**40S ribosomal protein S27-like (LOC110262272) in Sus scrofa**

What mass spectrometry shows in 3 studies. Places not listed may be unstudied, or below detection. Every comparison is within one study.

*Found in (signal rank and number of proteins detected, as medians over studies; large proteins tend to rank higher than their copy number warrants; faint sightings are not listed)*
- lung lower lobe; no. 820 of 3200 (1 study)
- lung upper lobe; no. 890 of 2900 (1 study)
- artery; no. 1100 of 2100 (1 study)
- lung; no. 1500 of 2400 (1 study)